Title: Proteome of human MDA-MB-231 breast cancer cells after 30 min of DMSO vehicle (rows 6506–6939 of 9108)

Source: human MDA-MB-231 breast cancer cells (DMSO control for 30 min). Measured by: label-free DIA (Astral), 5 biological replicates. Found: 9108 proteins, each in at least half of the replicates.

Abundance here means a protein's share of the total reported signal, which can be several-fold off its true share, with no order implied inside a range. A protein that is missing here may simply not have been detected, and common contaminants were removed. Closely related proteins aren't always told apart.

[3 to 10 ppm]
ABCC3 (ATP-binding cassette sub-family C member 3); ABHD14A (Protein ABHD14A); ACBD7 (Acyl-CoA-binding domain-containing protein 7); ACTR3B (Actin-related protein 3B); ADAT2 (tRNA-specific adenosine deaminase 2); ADAT3 (Probable inactive tRNA-specific adenosine deaminase-like protein 3); ADGRA3 (Adhesion G protein-coupled receptor A3); AFF1 (AF4/FMR2 family member 1); AGA (N(4)-(beta-N-acetylglucosaminyl)-L-asparaginase); AGMAT (Guanidino acid hydrolase, mitochondrial); AIRIM (AFG2-interacting ribosome maturation factor); AKIRIN2 (Akirin-2); ALAS1 (5-aminolevulinate synthase, non-specific, mitochondrial); ALDH1A3 (Retinaldehyde dehydrogenase 3); ALKBH1 (Nucleic acid dioxygenase ALKBH1); ALMS1 (Centrosome-associated protein ALMS1); AMD1 (S-adenosylmethionine decarboxylase proenzyme).
ANKRD1 (Ankyrin repeat domain-containing protein 1); ANKRD49 (Ankyrin repeat domain-containing protein 49); AP4M1 (AP-4 complex subunit mu-1); APH1A (Gamma-secretase subunit APH-1A); APPBP2 (Amyloid protein-binding protein 2); ARHGAP26 (Rho GTPase-activating protein 26); ARHGAP31 (Rho GTPase-activating protein 31); ARL4C (ADP-ribosylation factor-like protein 4C); ARL5B (ADP-ribosylation factor-like protein 5B); ARNT (Aryl hydrocarbon receptor nuclear translocator); ARNT2 (Aryl hydrocarbon receptor nuclear translocator 2); ASB1 (Ankyrin repeat and SOCS box protein 1); ASB9 (Ankyrin repeat and SOCS box protein 9); ASCC1 (Activating signal cointegrator 1 complex subunit 1); ATF2 (Cyclic AMP-dependent transcription factor ATF-2); ATG4A (Cysteine protease ATG4A); ATN1 (Atrophin-1).
ATRIP (ATR-interacting protein); AZI2 (5-azacytidine-induced protein 2); B3GNT2 (N-acetyllactosaminide beta-1,3-N-acetylglucosaminyltransferase 2); B4GALT3 (Beta-1,4-galactosyltransferase 3); B4GAT1 (Beta-1,4-glucuronyltransferase 1); BANP (Protein BANP); BBS7 (BBSome complex member BBS7); BCL3 (B-cell lymphoma 3 protein); BOLA1 (BolA-like protein 1); BORCS5 (BLOC-1-related complex subunit 5); BRF1 (Transcription factor IIIB 90 kDa subunit); BTBD10 (BTB/POZ domain-containing protein 10); BTBD9 (BTB/POZ domain-containing protein 9); C10orf105 (Uncharacterized protein C10orf105); C18orf21 (UPF0711 protein C18orf21); C6orf136 (Uncharacterized protein C6orf136); CABLES1 (CDK5 and ABL1 enzyme substrate 1).
CALCOCO1 (Calcium-binding and coiled-coil domain-containing protein 1); CARD10 (Caspase recruitment domain-containing protein 10); CARD6 (Caspase recruitment domain-containing protein 6); CBX2 (Chromobox protein homolog 2); CBX4 (E3 SUMO-protein ligase CBX4); CCDC102A (Coiled-coil domain-containing protein 102A); CCDC167 (Coiled-coil domain-containing protein 167); CCDC82 (Coiled-coil domain-containing protein 82); CCDC92 (Coiled-coil domain-containing protein 92); CCNL2 (Cyclin-L2); CD14 (Monocyte differentiation antigen CD14); CDC37L1 (Hsp90 co-chaperone Cdc37-like 1); CDK8 (Cyclin-dependent kinase 8); CENPM (Centromere protein M); CENPT (Centromere protein T); CENPX (Centromere protein X); CEP192 (Centrosomal protein of 192 kDa).
CHEK2 (Serine/threonine-protein kinase Chk2); CHML (Rab proteins geranylgeranyltransferase component A 2); CLEC3B (Tetranectin); CLIC2 (Chloride intracellular channel protein 2); CLN5 (Bis(monoacylglycero)phosphate synthase CLN5); CLSTN1 (Calsyntenin-1); CNPY4 (Protein canopy homolog 4); CNTRL (Centriolin); COL1A2 (Collagen alpha-2(I) chain); COL3A1 (Collagen alpha-1(III) chain); COL6A2 (Collagen alpha-2(VI) chain); CORO1A (Coronin-1A); CPE (Carboxypeptidase E); CRCP (DNA-directed RNA polymerase III subunit RPC9); CRTC1 (CREB-regulated transcription coactivator 1); CT83 (Kita-kyushu lung cancer antigen 1); CYTH1 (Cytohesin-1).
DCAF10 (DDB1- and CUL4-associated factor 10); DCUN1D3 (DCN1-like protein 3); DDHD1 (Phospholipase DDHD1); DDHD2 (Triacylglycerol hydrolase DDHD2); DDR1 (Epithelial discoidin domain-containing receptor 1); DGKZ (Diacylglycerol kinase zeta); DHRSX (Polyprenol dehydrogenase); DHX33 (ATP-dependent RNA helicase DHX33); DHX35 (Probable ATP-dependent RNA helicase DHX35); DMXL2 (DmX-like protein 2); DNAJB2 (DnaJ homolog subfamily B member 2); DNLZ (DNL-type zinc finger protein); DOCK2 (Dedicator of cytokinesis protein 2); DOK1 (Docking protein 1); DOLK (Dolichol kinase); DOLPP1 (Dolichyldiphosphatase 1); DPH6 (Diphthine--ammonia ligase).
DROSHA (Ribonuclease 3); DUS2 (tRNA-dihydrouridine(20) synthase [NAD(P)+]-like); DYNC2H1 (Cytoplasmic dynein 2 heavy chain 1); DYNC2I1 (Cytoplasmic dynein 2 intermediate chain 1); DYNC2I2 (Cytoplasmic dynein 2 intermediate chain 2); DYNC2LI1 (Cytoplasmic dynein 2 light intermediate chain 1); E2F4 (Transcription factor E2F4); EAPP (E2F-associated phosphoprotein); EDRF1 (Erythroid differentiation-related factor 1); EEF1AKMT4 (EEF1A lysine methyltransferase 4); EIF4ENIF1 (Eukaryotic translation initiation factor 4E transporter); EMSY (BRCA2-interacting transcriptional repressor EMSY); ERO1B (ERO1-like protein beta); ESPL1 (Separin); FAM210B (Protein FAM210B, mitochondrial); FAM241A (Uncharacterized protein FAM241A); FAM3A (Protein FAM3A).
FAM83H (Protein FAM83H); FARP2 (FERM, ARHGEF and pleckstrin domain-containing protein 2); FBLIM1 (Filamin-binding LIM protein 1); FBXL12 (F-box/LRR-repeat protein 12); FBXO28 (F-box only protein 28); FBXO5 (F-box only protein 5); FBXW11 (F-box/WD repeat-containing protein 11); FEM1B (Protein fem-1 homolog B); FERMT1 (Fermitin family homolog 1); FGD4 (FYVE, RhoGEF and PH domain-containing protein 4); FGFR1OP2 (FGFR1 oncogene partner 2); FGFRL1 (Fibroblast growth factor receptor-like 1); FHIP1B (FHF complex subunit HOOK-interacting protein 1B); FIG4 (Polyphosphoinositide phosphatase); FKBP10 (Peptidyl-prolyl cis-trans isomerase FKBP10); FKBPL (FK506-binding protein-like); FMOD (Fibromodulin).
FOXRED2 (FAD-dependent oxidoreductase domain-containing protein 2); FURIN (Furin); GATA6 (Transcription factor GATA-6); GCHFR (GTP cyclohydrolase 1 feedback regulatory protein); GDA (Guanine deaminase); GET1 (Guided entry of tail-anchored proteins factor 1); GGNBP2 (Gametogenetin-binding protein 2); GJB2 (Gap junction beta-2 protein); GLI2 (Zinc finger protein GLI2); GNA12 (Guanine nucleotide-binding protein subunit alpha-12); GPR180 (Integral membrane protein GPR180); GPT2 (Alanine aminotransferase 2); GPX1 (Glutathione peroxidase 1); GRK6 (G protein-coupled receptor kinase 6); GTF3C3 (General transcription factor 3C polypeptide 3); HAUS2 (HAUS augmin-like complex subunit 2); HBEGF (Proheparin-binding EGF-like growth factor).
HID1 (Protein HID1); HLA-DMB (HLA class II histocompatibility antigen, DM beta chain); HMG20B (SWI/SNF-related matrix-associated actin-dependent regulator of chromatin subfamily E member 1-related); HMGN4 (High mobility group nucleosome-binding domain-containing protein 4); HSD17B8 ((3R)-3-hydroxyacyl-CoA dehydrogenase); HSD3B7 (3 beta-hydroxysteroid dehydrogenase type 7); HYLS1 (Centriolar and ciliogenesis-associated protein HYLS1); IFI30 (Gamma-interferon-inducible lysosomal thiol reductase); IFRD2 (Interferon-related developmental regulator 2); IFT140 (Intraflagellar transport protein 140 homolog); IFT52 (Intraflagellar transport protein 52 homolog); IFT88 (Intraflagellar transport protein 88 homolog); IGSF8 (Immunoglobulin superfamily member 8); IKBKE (Inhibitor of nuclear factor kappa-B kinase subunit epsilon); IL10RB (Interleukin-10 receptor subunit beta); IL1RAP (Interleukin-1 receptor accessory protein); ING3 (Inhibitor of growth protein 3).
INSR (Insulin receptor); ISG20 (Interferon-stimulated gene 20 kDa protein); ITGB3 (Integrin beta-3); JARID2 (Protein Jumonji); JTB (Protein JTB); JUNB (Transcription factor JunB); KAT2A (Histone acetyltransferase KAT2A); KAT8 (Histone acetyltransferase KAT8); KATNAL1 (Katanin p60 ATPase-containing subunit A-like 1); KCTD18 (BTB/POZ domain-containing protein KCTD18); KDM6A (Lysine-specific demethylase 6A); KIAA0513 (Uncharacterized protein KIAA0513); KIF18A (Kinesin-like protein KIF18A); KLF16 (Krueppel-like factor 16); KLHL22 (Kelch-like protein 22); KLHL5 (Kelch-like protein 5); KLHL7 (Kelch-like protein 7).
KMT2B (Histone-lysine N-methyltransferase 2B); KRIT1 (Krev interaction trapped protein 1); L3HYPDH (Trans-3-hydroxy-L-proline dehydratase); LACC1 (Purine nucleoside phosphorylase LACC1); LAMA3 (Laminin subunit alpha-3); LAPTM5 (Lysosomal-associated transmembrane protein 5); LIN54 (Protein lin-54 homolog); LIPE (Hormone-sensitive lipase); LONP2 (Lon protease homolog 2, peroxisomal); LOXL4 (Lysyl oxidase homolog 4); LRP12 (Low-density lipoprotein receptor-related protein 12); LRP6 (Low-density lipoprotein receptor-related protein 6); LRRC14 (Leucine-rich repeat-containing protein 14); LRRC7 (Leucine-rich repeat-containing protein 7); LYRM2 (LYR motif-containing protein 2); MAD2L2 (Mitotic spindle assembly checkpoint protein MAD2B); MAGED1 (Melanoma-associated antigen D1).
MAPK7 (Mitogen-activated protein kinase 7); MARF1 (Meiosis regulator and mRNA stability factor 1); MBD1 (Methyl-CpG-binding domain protein 1); METTL9 (Protein-L-histidine N-pros-methyltransferase); MFSD12 (Major facilitator superfamily domain-containing protein 12); MFSD14A (Hippocampus abundant transcript 1 protein); MGRN1 (E3 ubiquitin-protein ligase MGRN1); MICB (MHC class I polypeptide-related sequence B); MKNK1 (MAP kinase-interacting serine/threonine-protein kinase 1); MLLT11 (Protein AF1q); MLXIP (MLX-interacting protein); MNT (Max-binding protein MNT); MON1B (Vacuolar fusion protein MON1 homolog B); MORC2 (ATPase MORC2); MTO1 (5-taurinomethyluridine-[tRNA] synthase subunit MTO1, mitochondrial); MTRES1 (Mitochondrial transcription rescue factor 1); MTRF1L (Peptide chain release factor 1-like, mitochondrial).
MTRFR (Mitochondrial translation release factor in rescue); NAV3 (Neuron navigator 3); NDST1 (Bifunctional heparan sulfate N-deacetylase/N-sulfotransferase 1); NET1 (Neuroepithelial cell-transforming gene 1 protein); NEURL4 (Neuralized-like protein 4); NFIX (Nuclear factor 1 X-type); NFRKB (Nuclear factor related to kappa-B-binding protein); NHS (Actin remodeling regulator NHS); NKAPD1 (Uncharacterized protein NKAPD1); NLRX1 (NLR family member X1); NOS1AP (Carboxyl-terminal PDZ ligand of neuronal nitric oxide synthase protein); NR2C1 (Nuclear receptor subfamily 2 group C member 1); NRDE2 (Nuclear exosome regulator NRDE2); NRP2 (Neuropilin-2); NRSN2 (Neurensin-2); NUDT22 (Uridine diphosphate glucose pyrophosphatase NUDT22); NUMBL (Numb-like protein).
OMA1 (Metalloendopeptidase OMA1, mitochondrial); ORC1 (Origin recognition complex subunit 1); ORC5 (Origin recognition complex subunit 5); ORC6 (Origin recognition complex subunit 6); P3H4 (Endoplasmic reticulum protein SC65); PABIR2 (PABIR family member 2); PARP9 (Protein mono-ADP-ribosyltransferase PARP9); PBX2 (Pre-B-cell leukemia transcription factor 2); PCDHB13 (Protocadherin beta-13); PDSS2 (All trans-polyprenyl-diphosphate synthase PDSS2); PET117 (Protein PET117 homolog, mitochondrial); PEX13 (Peroxisomal membrane protein PEX13); PFKFB3 (6-phosphofructo-2-kinase/fructose-2,6-bisphosphatase 3); PHF1 (PHD finger protein 1); PI4K2B (Phosphatidylinositol 4-kinase type 2-beta); PIBF1 (Progesterone-induced-blocking factor 1); PIEZO1 (Piezo-type mechanosensitive ion channel component 1).
PIGG (GPI ethanolamine phosphate transferase 2, catalytic subunit); PKMYT1 (Membrane-associated tyrosine- and threonine-specific cdc2-inhibitory kinase); PLCD3 (1-phosphatidylinositol 4,5-bisphosphate phosphodiesterase delta-3); PLEKHG3 (Pleckstrin homology domain-containing family G member 3); PLXNA2 (Plexin-A2); PNISR (Arginine/serine-rich protein PNISR); PNPLA4 (Patatin-like phospholipase domain-containing protein 4); PNPLA8 (Calcium-independent phospholipase A2-gamma); POLG (DNA polymerase subunit gamma-1); POMGNT2 (Protein O-linked-mannose beta-1,4-N-acetylglucosaminyltransferase 2); POMT1 (Protein O-mannosyl-transferase 1); PPP1R35 (Protein phosphatase 1 regulatory subunit 35); PPTC7 (Protein phosphatase PTC7 homolog); PRDM10 (PR domain zinc finger protein 10); PRKAR1B (cAMP-dependent protein kinase type I-beta regulatory subunit); PRKCE (Protein kinase C epsilon type); PROSER1 (Proline and serine-rich protein 1).
PRR12 (Proline-rich protein 12); PSTPIP2 (Proline-serine-threonine phosphatase-interacting protein 2); PTBP2 (Polypyrimidine tract-binding protein 2); PTOV1 (Prostate tumor-overexpressed gene 1 protein); PTX3 (Pentraxin-related protein PTX3); PUS3 (tRNA pseudouridine(38/39) synthase); QPRT (Nicotinate-nucleotide pyrophosphorylase [carboxylating]); R3HCC1 (R3H and coiled-coil domain-containing protein 1); R3HDM1 (R3H domain-containing protein 1); R3HDM4 (R3H domain-containing protein 4); RAB30 (Ras-related protein Rab-30); RAB5IF (GEL complex subunit OPTI); RAB9B (Ras-related protein Rab-9B); RAD51C (DNA repair protein RAD51 homolog 3); RALGAPA1 (Ral GTPase-activating protein subunit alpha-1); RANBP10 (Ran-binding protein 10); RAPGEF2 (Rap guanine nucleotide exchange factor 2).
RASSF3 (Ras association domain-containing protein 3); RAVER2 (Ribonucleoprotein PTB-binding 2); RERE (Arginine-glutamic acid dipeptide repeats protein); RFT1 (Man(5)GlcNAc(2)-PP-dolichol translocation protein RFT1); RFX5 (DNA-binding protein RFX5); RFXANK (DNA-binding protein RFXANK); RHBDF1 (Inactive rhomboid protein 1); RILPL2 (RILP-like protein 2); RIN2 (Ras and Rab interactor 2); RLF (Zinc finger protein Rlf); RMDN2 (Regulator of microtubule dynamics protein 2); RNF138 (E3 ubiquitin-protein ligase RNF138); RNF167 (E3 ubiquitin-protein ligase RNF167); RNF34 (E3 ubiquitin-protein ligase RNF34); RNF5 (E3 ubiquitin-protein ligase RNF5); RNPC3 (RNA-binding region-containing protein 3); RPUSD4 (Pseudouridylate synthase RPUSD4, mitochondrial).
RSPRY1 (RING finger and SPRY domain-containing protein 1); RUSC1 (AP-4 complex accessory subunit RUSC1); RXRA (Retinoic acid receptor RXR-alpha); S100PBP (S100P-binding protein); SAA1 (Serum amyloid A-1 protein); SAMD1 (Sterile alpha motif domain-containing protein 1); SBF2 (Myotubularin-related protein 13); SCYL3 (Protein-associating with the carboxyl-terminal domain of ezrin); SEMA4B (Semaphorin-4B); SEMA4D (Semaphorin-4D); SERPINE2 (Glia-derived nexin); SFR1 (Swi5-dependent recombination DNA repair protein 1 homolog); SGCE (Epsilon-sarcoglycan); SH3PXD2A (SH3 and PX domain-containing protein 2A); SH3RF1 (E3 ubiquitin-protein ligase SH3RF1); SHFL (Shiftless antiviral inhibitor of ribosomal frameshifting protein); SHROOM2 (Protein Shroom2).
SIAE (Sialate O-acetylesterase); SIGIRR (Single Ig IL-1-related receptor); SIK2 (Serine/threonine-protein kinase SIK2); SKIC2 (Superkiller complex protein 2); SLC15A4 (Solute carrier family 15 member 4); SLC22A5 (Organic cation/carnitine transporter 2); SLC26A2 (Sulfate transporter); SLC33A1 (Acetyl-coenzyme A transporter 1); SLC36A4 (Neutral amino acid uniporter 4); SLC39A11 (Zinc transporter ZIP11); SLC5A6 (Sodium-dependent multivitamin transporter); SMARCD3 (SWI/SNF-related matrix-associated actin-dependent regulator of chromatin subfamily D member 3); SMG5 (Nonsense-mediated mRNA decay factor SMG5); SMG6 (Telomerase-binding protein EST1A); SMG7 (Nonsense-mediated mRNA decay factor SMG7); SMYD4 (Protein-lysine N-methyltransferase SMYD4); SNAPC1 (snRNA-activating protein complex subunit 1).
SNRNP48 (U11/U12 small nuclear ribonucleoprotein 48 kDa protein); SNUPN (Snurportin-1); SNX25 (Sorting nexin-25); SORBS1 (Sorbin and SH3 domain-containing protein 1); SOX13 (Transcription factor SOX-13); SPA17 (Sperm surface protein Sp17); SPINT1 (Kunitz-type protease inhibitor 1); SPTLC3 (Serine palmitoyltransferase 3); SSBP3 (Single-stranded DNA-binding protein 3); ST3GAL1 (CMP-N-acetylneuraminate-beta-galactosamide-alpha-2,3-sialyltransferase 1); ST3GAL4 (CMP-N-acetylneuraminate-beta-galactosamide-alpha-2,3-sialyltransferase 4); ST3GAL6 (Type 2 lactosamine alpha-2,3-sialyltransferase); STARD3 (StAR-related lipid transfer protein 3); STAT5A (Signal transducer and activator of transcription 5A); STK16 (Serine/threonine-protein kinase 16); STRADA (STE20-related kinase adapter protein alpha); STXBP4 (Syntaxin-binding protein 4).
SUV39H2 (Histone-lysine N-methyltransferase SUV39H2); TADA1 (Transcriptional adapter 1); TAF1 (Transcription initiation factor TFIID subunit 1); TAF5L (TAF5-like RNA polymerase II p300/CBP-associated factor-associated factor 65 kDa subunit 5L); TAF6L (TAF6-like RNA polymerase II p300/CBP-associated factor-associated factor 65 kDa subunit 6L); TBC1D20 (TBC1 domain family member 20); TBC1D7 (TBC1 domain family member 7); TCF12 (Transcription factor 12); TCHP (Trichoplein keratin filament-binding protein); TCTN3 (Tectonic-3); TDRP (Testis development-related protein); TEX30 (Testis-expressed protein 30); THBS4 (Thrombospondin-4); TICAM1 (TIR domain-containing adapter molecule 1); TIFA (TRAF-interacting protein with FHA domain-containing protein A); TIMM22 (Mitochondrial import inner membrane translocase subunit Tim22); TLCD1 (TLC domain-containing protein 1).
TLK2 (Serine/threonine-protein kinase tousled-like 2); TMCO3 (Transmembrane and coiled-coil domain-containing protein 3); TMEM104 (Transmembrane protein 104); TMEM126B (Complex I assembly factor TMEM126B, mitochondrial); TMEM132A (Transmembrane protein 132A); TMEM167B (Protein kish-B); TMEM231 (Transmembrane protein 231); TMEM35B (Transmembrane protein 35B); TMEM44 (Transmembrane protein 44); TMEM53 (Transmembrane protein 53); TNFRSF10D (Tumor necrosis factor receptor superfamily member 10D); TNRC18 (Trinucleotide repeat-containing gene 18 protein); TOR3A (Torsin-3A); TOX2 (TOX high mobility group box family member 2); TPCN1 (Two pore channel protein 1); TPK1 (Thiamine pyrophosphokinase 1); TRAF5 (TNF receptor-associated factor 5).
TRAPPC9 (Trafficking protein particle complex subunit 9); TRIM11 (E3 ubiquitin-protein ligase TRIM11); TRMT13 (tRNA:m(4)X modification enzyme TRM13 homolog); TRPC4AP (Short transient receptor potential channel 4-associated protein); TRPM7 (Transient receptor potential cation channel subfamily M member 7); TRUB2 (Pseudouridylate synthase TRUB2, mitochondrial); TSR3 (18S rRNA aminocarboxypropyltransferase); TTC7A (Tetratricopeptide repeat protein 7A); TUBE1 (Tubulin epsilon chain); TUSC2 (Tumor suppressor candidate 2); TUT1 (Speckle targeted PIP5K1A-regulated poly(A) polymerase); TYW1 (S-adenosyl-L-methionine-dependent tRNA 4-demethylwyosine synthase TYW1); TYW5 (tRNA wybutosine-synthesizing protein 5); UBL3 (Ubiquitin-like protein 3); ULK3 (Serine/threonine-protein kinase ULK3); UMAD1 (UBAP1-MVB12-associated (UMA)-domain containing protein 1); USB1 (U6 snRNA phosphodiesterase 1).
USP1 (Ubiquitin carboxyl-terminal hydrolase 1); USP20 (Ubiquitin carboxyl-terminal hydrolase 20); USP33 (Ubiquitin carboxyl-terminal hydrolase 33); USP9Y (Ubiquitin carboxyl-terminal hydrolase 9Y); UTP23 (rRNA-processing protein UTP23 homolog); VPS13D (Intermembrane lipid transfer protein VPS13D); WDR19 (WD repeat-containing protein 19); WDR20 (WD repeat-containing protein 20); WDR35 (WD repeat-containing protein 35); WDR4 (tRNA (guanine-N(7)-)-methyltransferase non-catalytic subunit WDR4); WDR41 (WD repeat-containing protein 41); WEE1 (Wee1-like protein kinase); WIPI1 (WD repeat domain phosphoinositide-interacting protein 1); WRAP73 (WD repeat-containing protein WRAP73); WWOX (WW domain-containing oxidoreductase); WWTR1 (WW domain-containing transcription regulator protein 1); XYLT2 (Xylosyltransferase 2).
ZBTB11 (Zinc finger and BTB domain-containing protein 11); ZCCHC17 (Zinc finger CCHC domain-containing protein 17); ZCCHC3 (Zinc finger CCHC domain-containing protein 3); ZHX1 (Zinc fingers and homeoboxes protein 1); ZKSCAN8 (Zinc finger protein with KRAB and SCAN domains 8); ZNF195 (Zinc finger protein 195); ZNF217 (Zinc finger protein 217); ZNF592 (Zinc finger protein 592); ZZZ3 (ZZ-type zinc finger-containing protein 3).